## ZWINT – Outer kinetochore KNL1 complex subunit ZWINT in Homo sapiens [O95229] (entries 1 to 152 of 304)

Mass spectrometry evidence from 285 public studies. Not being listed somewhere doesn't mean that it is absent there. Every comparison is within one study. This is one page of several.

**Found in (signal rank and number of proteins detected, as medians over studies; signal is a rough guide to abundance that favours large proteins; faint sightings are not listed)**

  OVCAR-8 cells | #2100 of 6600 (1 study)
  hematopoietic stem cells | #1600 of 3500 (1 study)
  SNU-423 cells | #2200 of 6600 (1 study)
  HL-60 cells | #2100 of 5400 (3 studies, 2000 to 3100)
  HCT-15 cells | #2300 of 5900 (2 studies, 800 to 3700)
  K029A cells | #2500 of 6600 (1 study)
  LM2 cells | #2700 of 7400 (1 study)
  U2OS cells | #2600 of 6700 (12 studies, middle half 2400 to 3200)
  vertebra | #2500 of 5700 (1 study)
  prostate cancer cells | #2800 of 7100 (3 studies, 1000 to 3600)
  MOLT-4 cells | #2500 of 5600 (2 studies, 2200 to 2800)
  2-cell embryo | #2700 of 6100 (1 study)
  Ramos cells | #2900 of 6800 (1 study)
  lymphoma cell lines | #3400 of 9100 (1 study)
  SQ20B cells | #2000 of 3200 (1 study)
  A549-ACE2 cells | #2700 of 5700 (2 studies, 1800 to 3700)
  cancer cell lines | #3000 of 6900 (2 studies, 2600 to 3400)
  A549 cells (Homo sapiens with Simian adenovirus Y25 with Severe acute respiratory syndrome coronavirus 2) | #2900 of 6400 (1 study)
  OV81.2 cells | #3100 of 7200 (1 study)
  THP-1 cells | #2800 of 5900 (5 studies, 2200 to 3400)
  SNU-C5 cells (Homo sapiens with Escherichia coli) | #3500 of 9100 (1 study)
  Caco-2 cells | #3100 of 7100 (2 studies, 1400 to 4900)
  BeWo b30 cells | #2400 of 4000 (1 study)
  RKO cells | #3200 of 7200 (2 studies, 2700 to 3700)
  Jurkat cells | #3100 of 6700 (12 studies, middle half 2500 to 3600)
  MD55A3 cells | #3300 of 7700 (1 study)
  SNU-C5 cells | #3400 of 8000 (1 study)
  HEK293 cells | #3300 of 7500 (18 studies, middle half 2200 to 4000)
  SK-BR-3 cells | #2900 of 5700 (2 studies, 1900 to 3900)
  vertebra bone marrow | #2900 of 5400 (1 study)
  HEK293 Flp-In cells | #3600 of 8400 (1 study)
  HEK293T cells | #3300 of 7100 (20 studies, middle half 2700 to 4100)
  MelJuSo cells | #3200 of 6700 (1 study)
  K562 cells | #3300 of 7000 (12 studies, middle half 2600 to 4000)
  U1 cells (Homo sapiens with Human immunodeficiency virus 1) | #3200 of 6400 (1 study)
  SEM cells | #3600 of 8100 (1 study)
  PANC-1 cells | #3500 of 7800 (3 studies, 3300 to 4900)
  SCaBER cells | #2900 of 5400 (1 study)
  RC-K8 cells | #3500 of 7800 (1 study)
  pelvis | #3000 of 5400 (1 study)
  QBI-293 cells | #3400 of 7000 (1 study)
  AML cells | #3200 of 6200 (2 studies, 2100 to 4300)
  A375 cells | #3400 of 6800 (3 studies, 1800 to 4100)
  U251 cells | #3400 of 6600 (2 studies, 2200 to 4600)
  Kasumi-1 cells | #2900 of 5000 (2 studies, 2000 to 3800)
  HUVEC-CS cells | #3200 of 5900 (1 study)
  MFM223 and MDA-MB-231 cells | #3400 of 6900 (1 study)
  293T cells | #3600 of 7600 (1 study)
  MDA-MB-231-LM2 cells | #3100 of 5600 (1 study)
  PC-3 cells | #3500 of 7200 (6 studies, 1500 to 5900)
  HEL cells | #3100 of 5500 (1 study)
  SW620 cells | #3600 of 7300 (2 studies, 2800 to 4300)
  293T cells (Homo sapiens with Severe acute respiratory syndrome coronavirus 2) | #3600 of 7600 (1 study)
  HMC3 cells | #3800 of 8100 (2 studies, 3100 to 4400)
  LX-2 cells | #3600 of 7300 (2 studies, 3100 to 4000)
  NALM-6 cells | #3800 of 8100 (1 study)
  HaCaT cells (Homo sapiens with Human alphaherpesvirus 1) | #3500 of 6600 (1 study)
  LNCaP AI cells | #3500 of 6700 (1 study)
  MEL202 R625G-DEG cells | #3800 of 7900 (1 study)
  OCI-Ly1 cells | #3800 of 7900 (1 study)
  AC16 cells | #3500 of 6500 (2 studies, 2800 to 4200)
  Flp-In 293 cells | #3800 of 7700 (1 study)
  T-REx-293 cells | #3600 of 7100 (2 studies, 3300 to 3900)
  A549 cells | #3900 of 8100 (8 studies, middle half 3100 to 5000)
  MDA-MB-231 cells | #3500 of 6600 (11 studies, middle half 3100 to 4400)
  CD8+ CAR-T cells | #3500 of 6400 (1 study)
  A431 cells | #3900 of 8000 (2 studies, 3500 to 4300)
  SW480 cells | #3800 of 7400 (6 studies, 3600 to 5300)
  HaCaT cells | #4000 of 8400 (3 studies, 3900 to 5100)
  GAMG cells | #3800 of 7400 (1 study)
  BLM cells | #3900 of 7700 (1 study)
  1321N1 cells | #4600 of 11000 (1 study)
  A1847 cells | #3000 of 4400 (1 study)
  T24 cells | #4000 of 7700 (2 studies, 2800 to 5100)
  LPS141 cells | #4100 of 8200 (1 study)
  HT-29 cells | #4100 of 8300 (4 studies, 980 to 6300)
  fibroblasts | #3900 of 7600 (1 study)
  induced pluripotent stem cells | #4000 of 7800 (10 studies, middle half 3300 to 4400)
  MM.1S cells | #3800 of 7000 (3 studies, 3200 to 4300)
  A549-ACE2 cells (Homo sapiens with Severe acute respiratory syndrome coronavirus 2) | #3500 of 5700 (2 studies, 2600 to 4300)
  HLE-B3 cells | #3100 of 4600 (1 study)
  NCI-H2030 cells | #4100 of 7900 (1 study)
  T47D cells | #3600 of 5900 (3 studies, 3200 to 3800)
  MV4-11 cells | #3800 of 6700 (5 studies, 2700 to 4900)
  Huh7 cells | #4300 of 8200 (5 studies, 2900 to 5000)
  GP2d cells | #3700 of 6200 (1 study)
  SK-N-BE(2) cells | #4100 of 7600 (1 study)
  PL-21 cells | #3600 of 5700 (1 study)
  HCT116 cells | #3900 of 6700 (11 studies, middle half 3300 to 4200)
  germinal vesicle oocytes | #3700 of 6000 (1 study)
  1BR3-hTERT cells | #4100 of 7400 (1 study)
  HAP1 cells | #4000 of 7100 (7 studies, 3600 to 4800)
  U-937 cells | #3800 of 6400 (3 studies, 3000 to 3900)
  SKOV3-IP1 cells | #3800 of 6300 (1 study)
  SK-MEL-147 cells | #4300 of 8000 (1 study)
  T-ALL cells | #4200 of 7500 (1 study)
  Huh7 cells (Homo sapiens with Severe acute respiratory syndrome coronavirus 2) | #4200 of 7600 (1 study)
  22Rv1 cells | #3700 of 6000 (3 studies, 1400 to 3800)
  RS4;11 cells | #3700 of 5800 (1 study)
  KG-1a cells | #3800 of 6000 (1 study)
  CD4+ CAR-T cells | #3500 of 5100 (1 study)
  MIA PaCa-2 cells | #4000 of 6500 (2 studies, 3800 to 4200)
  SD-1 cells | #3700 of 5700 (1 study)
  SUM159PT cells | #4000 of 6400 (3 studies, 3400 to 4600)
  UM-UC-3 cells | #3600 of 5200 (1 study)
  ML-2 cells | #3800 of 5800 (1 study)
  embryonic stem cells | #4800 of 9000 (3 studies, 4400 to 5300)
  H460 cells | #4100 of 6500 (1 study)
  Hep3B2.1-7 cells | #4100 of 6600 (1 study)
  HT-1080 cells | #4700 of 8900 (1 study)
  A549-ACE2 cells (Homo sapiens with Severe acute respiratory syndrome-related coronavirus) | #3800 of 5700 (1 study)
  SK-MEL-28 cells | #5300 of 11000 (1 study)
  OCI-AML3 cells | #4000 of 6000 (1 study)
  IMR-90 cells | #4400 of 7500 (1 study)
  Flp-In T-REx 293 cells | #4700 of 8300 (1 study)
  NCI-H1975 cells | #4600 of 7900 (1 study)
  Mono-Mac-6 cells | #4000 of 6000 (1 study)
  LP-1 cells | #4700 of 8100 (1 study)
  MCF-7 cells | #4600 of 7800 (9 studies, middle half 4200 to 5100)
  DLD-1 cells | #5100 of 9300 (2 studies, 4400 to 5700)
  LS180 cells | #5500 of 11000 (1 study)
  KG-1 cells | #4100 of 6000 (1 study)
  UT-7 cells | #4000 of 5900 (1 study)
  A2780 cells | #4600 of 7600 (2 studies, 4000 to 5200)
  SH-SY5Y cells | #5000 of 8900 (6 studies, 3300 to 5900)
  KBM-7 cells | #4600 of 7500 (1 study)
  PLB-985 cells | #4100 of 5900 (1 study)
  HEL92.1.7 cells | #4100 of 5800 (1 study)
  NB1 cells | #4800 of 8300 (2 studies, 4400 to 5300)
  SIG-M5 cells | #4100 of 5800 (1 study)
  NB4 cells | #4100 of 6000 (1 study)
  OPM-2 cells | #4800 of 8100 (1 study)
  U-87 MG cells | #4700 of 7900 (2 studies, 4500 to 4900)
  embryoid bodies | #4600 of 7200 (1 study)
  MAST109 cells | #5000 of 8700 (1 study)
  MCF7 and T47D cells | #4700 of 7400 (1 study)
  jejunal enteroids | #4500 of 6700 (1 study)
  MDA-MB-468 cells | #4500 of 6700 (3 studies, 3800 to 5300)
  KM12SM cells | #4500 of 6700 (1 study)
  MEG-01 cells | #4700 of 7400 (1 study)
  LNCaP cells | #5200 of 8800 (1 study)
  CD4+ T cells | #4900 of 7700 (2 studies, 4400 to 5400)
  OVCAR-3 cells | #5300 of 8700 (2 studies, 5100 to 5400)
  NCI-H660 cells | #5500 of 9500 (1 study)
  Mast97 cells | #5300 of 8700 (1 study)
  HepG2 cells | #4900 of 7300 (1 study)
  trophectoderm-like cells | #5300 of 8600 (1 study)
  Caco-2 cells (Homo sapiens with Severe acute respiratory syndrome coronavirus 2) | #4900 of 7400 (1 study)
  LS1034 cells | #5100 of 7900 (1 study)
  iPSC-derived cardiomyocytes | #5400 of 8600 (2 studies, 4100 to 6800)
  SK-MEL-2 cells | #5400 of 8000 (1 study)
  HMy2.C1R cells | #5400 of 7700 (1 study)